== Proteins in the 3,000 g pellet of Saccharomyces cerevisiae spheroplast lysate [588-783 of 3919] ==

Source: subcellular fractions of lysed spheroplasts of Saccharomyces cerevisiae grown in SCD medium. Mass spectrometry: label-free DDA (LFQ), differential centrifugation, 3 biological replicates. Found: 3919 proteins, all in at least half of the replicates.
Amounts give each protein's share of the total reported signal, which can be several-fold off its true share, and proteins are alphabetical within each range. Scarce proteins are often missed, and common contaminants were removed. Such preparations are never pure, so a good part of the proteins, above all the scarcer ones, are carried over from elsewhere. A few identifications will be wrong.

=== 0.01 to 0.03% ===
* AAT1; known location: mitochondrion
* AFG3; known location: mitochondrion
* AIM46; known location: mitochondrion
* AIM6
* ARB1; known location: cytoplasm and nucleus
* ARC1; known location: cytoplasm
* ARE2; known location: endoplasmic reticulum
* ARO3
* ASN1
* ASN2
* ATO3; known location: cell membrane
* AYR1; known location: lipid droplet and mitochondrion
* BDF1; known location: nucleus
* BGL2; known location: secreted and cell wall
* BLM10; known location: nucleus and cytoplasm
* BMH2; known location: cytoplasm and nucleus
* BRX1; known location: nucleus and nucleolus
* CBP3; known location: mitochondrion
* CDC11; known location: membrane and bud neck
* CDC12; known location: membrane and bud neck
* CDC60; known location: cytoplasm
* CIR2; known location: mitochondrion
* COQ5; known location: mitochondrion
* COT1; known location: vacuole
* COX15; known location: mitochondrion
* CPA1; known location: cytoplasm
* CPS1; known location: vacuole
* CRP1
* CWH41; known location: endoplasmic reticulum
* DHH1; known location: cytoplasm and p-body
* DLD3; known location: cytoplasm
* EMC2; known location: endoplasmic reticulum
* EMP47; known location: Golgi and endoplasmic reticulum
* ERG10; known location: cytoplasm and cytosol
* ERO1; known location: endoplasmic reticulum
* ERV29; known location: endoplasmic reticulum
* ERV46; known location: endoplasmic reticulum and Golgi
* FAR8; known location: cytoplasm and endoplasmic reticulum
* FET3; known location: cell membrane
* FMP52; known location: mitochondrion
* FPR1; known location: cytoplasm and mitochondrion
* FPR3; known location: nucleus and nucleolus
* FPR4; known location: nucleus
* FRS2; known location: cytoplasm
* GCD11; known location: cytoplasm and cytosol
* GDA1; known location: Golgi
* GET1; known location: endoplasmic reticulum and Golgi
* GIS2; known location: cytoplasm
* GLC7; known location: cytoplasm and nucleus
* GLR1; known location: cytoplasm and nucleus
* GLT1
* GPI16; known location: endoplasmic reticulum
* GUK1
* HAS1; known location: nucleus and nucleolus
* HTS1; known location: cytoplasm and mitochondrion
* HTZ1; known location: nucleus and chromosome
* HXT1; known location: membrane
* HXT2; known location: membrane
* HYR1; known location: cytoplasm and mitochondrion
* ILS1; known location: cytoplasm
* IRC22; known location: endoplasmic reticulum
* ISU1; known location: mitochondrion
* KAP123; known location: cytoplasm and nucleus
* KRE2; known location: Golgi
* KRE33; known location: nucleus and nucleolus
* KRE6; known location: Golgi
* LAP3; known location: cytoplasm and mitochondrion
* LEU1
* LHS1; known location: endoplasmic reticulum
* LIA1; known location: cytoplasm and nucleus
* LIP5; known location: mitochondrion
* LSM1; known location: nucleus and cytoplasm
* LSM5; known location: nucleus and nucleolus
* LSM6; known location: cytoplasm and nucleus
* MCX1; known location: mitochondrion
* MCY1; known location: mitochondrion
* MET7; known location: mitochondrion and cytoplasm
* MEX67; known location: nucleus and cytoplasm
* MIC26; known location: mitochondrion
* MKT1; known location: cytoplasm and cytosol
* MNN11; known location: Golgi
* MNN9; known location: endoplasmic reticulum and Golgi
* MPD2; known location: endoplasmic reticulum
* MRP20; known location: mitochondrion
* MRP4; known location: mitochondrion
* MRP49; known location: mitochondrion
* MRP51; known location: mitochondrion
* MRP7; known location: mitochondrion
* MRPL11; known location: mitochondrion
* MRPL19; known location: mitochondrion
* MRPL23; known location: mitochondrion
* MRPL3; known location: mitochondrion
* MRPL33; known location: mitochondrion
* MRPL4; known location: mitochondrion
* MRPL40; known location: mitochondrion
* MRPL7; known location: mitochondrion
* MRPS5; known location: mitochondrion
* MSC6; known location: mitochondrion
* MSS51; known location: mitochondrion
* NBR9; known location: cytoplasm
* NDC1; known location: nucleus and nuclear pore complex
* NHP6A; known location: nucleus and chromosome
* NIP1; known location: cytoplasm
* NOG1; known location: nucleus and nucleolus
* NOP10; known location: nucleus and nucleolus
* NOP2; known location: nucleus and nucleolus
* NSG2; known location: endoplasmic reticulum
* NUP116; known location: nucleus and nuclear pore complex
* NUP157; known location: nucleus and nuclear pore complex
* NUP188; known location: nucleus and nuclear pore complex
* NUP49; known location: nucleus and nuclear pore complex
* OST2; known location: endoplasmic reticulum
* OST3; known location: endoplasmic reticulum
* OST5; known location: endoplasmic reticulum
* OXA1; known location: mitochondrion
* OYE2; known location: cytoplasm and nucleus
* PAM17; known location: mitochondrion
* PBP1; known location: cytoplasm and nucleus
* PDR5; known location: cell membrane
* PET123; known location: mitochondrion
* PHO8; known location: vacuole and cytoplasm
* PHO86; known location: membrane
* PHO91; known location: vacuole
* PMC1; known location: vacuole
* POM152; known location: nucleus and nuclear pore complex
* PRB1; known location: vacuole
* PRP43; known location: nucleus
* PRT1; known location: cytoplasm
* PRX1; known location: mitochondrion
* PSD1; known location: mitochondrion and lipid droplet
* PTH2; known location: cytoplasm
* PYC2; known location: cytoplasm
* RDI1; known location: cytoplasm
* RDL1; known location: mitochondrion
* RHO2; known location: cell membrane
* RIM2; known location: mitochondrion
* RMD9; known location: mitochondrion
* RNR2; known location: nucleus
* RNR4; known location: nucleus
* RPC40; known location: nucleus and nucleolus
* RPG1; known location: cytoplasm
* RPL31B; known location: cytoplasm
* RPL36A; known location: cytoplasm
* RPL37B; known location: cytoplasm
* RPS21A; known location: cytoplasm
* RRP12; known location: cytoplasm and nucleus
* RSM10; known location: mitochondrion
* RSM19; known location: mitochondrion
* RSM23; known location: mitochondrion
* RSM24; known location: mitochondrion
* RSM25; known location: mitochondrion
* RSM28; known location: mitochondrion
* RVB2; known location: nucleus and nucleoplasm
* SAM3; known location: membrane and endoplasmic reticulum
* SCJ1; known location: endoplasmic reticulum
* SCO1; known location: mitochondrion
* SEC22; known location: membrane and endoplasmic reticulum
* SEC24; known location: cytoplasm and cytoplasmic vesicle
* SEY1; known location: endoplasmic reticulum
* SFH5; known location: cytoplasm and endoplasmic reticulum
* SLU7; known location: nucleus
* SPC3; known location: endoplasmic reticulum
* SPO14
* SRP1; known location: cytoplasm and perinuclear region
* SRP101; known location: endoplasmic reticulum
* SRP40
* SWP1; known location: endoplasmic reticulum
* TAT1; known location: membrane
* TCB1; known location: cell membrane and endoplasmic reticulum
* TCB2; known location: cell membrane and endoplasmic reticulum
* TCD2; known location: mitochondrion
* THR4
* THS1; known location: cytoplasm
* TIM17; known location: mitochondrion
* TIM21; known location: mitochondrion
* TOH1; known location: cell membrane
* TOM71; known location: mitochondrion
* TPO3; known location: cell membrane
* TRR1; known location: cytoplasm and mitochondrion
* TRX3; known location: mitochondrion
* URA2; known location: cytoplasm
* VMA10; known location: vacuole
* VMA5; known location: vacuole
* VTC2; known location: vacuole and cytoplasm
* XRN1; known location: cytoplasm and perinuclear region
* YCF1; known location: vacuole
* YET1; known location: endoplasmic reticulum
* YGR126W
* YIF1; known location: endoplasmic reticulum and Golgi
* YIP3; known location: Golgi and peroxisome
* YKR070W; known location: mitochondrion
* YLR413W; known location: cell membrane
* YMR226C; known location: cytoplasm and nucleus
* YPR063C; known location: endoplasmic reticulum
* YRO2; known location: membrane
* YTA12; known location: mitochondrion